== mtgA – Biosynthetic peptidoglycan transglycosylase, Escherichia coli ==

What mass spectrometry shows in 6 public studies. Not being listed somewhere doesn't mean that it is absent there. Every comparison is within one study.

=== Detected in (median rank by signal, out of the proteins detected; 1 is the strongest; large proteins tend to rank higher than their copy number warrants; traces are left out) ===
- cultured cells	#1600 of 2400 (2 studies, 1400 to 1700)

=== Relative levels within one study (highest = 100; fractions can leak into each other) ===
- fractions of cultured cells: membrane vesicles, gradient fraction 4 100, membrane vesicles, gradient fraction 5 94, membrane vesicles, gradient fraction 3 87, membrane vesicles, gradient fraction 6 75, down to membrane vesicles 47

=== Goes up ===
- early stationary phase vs exponential phase, in Escherichia coli K-12 DH5α cells grown in M9LB medium: 1.3x (n=3)
- nitroxoline-resistant mutant M10 vs wild type, in Escherichia coli ATCC 25922 grown to early stationary phase in Mueller-Hinton broth: 1.8x (n=4)
- 5x rnpA49 amplification vs rnpA49 parent, both at 30 C, in Escherichia coli K-12 MG1655 cultures: 1.4x (n=2)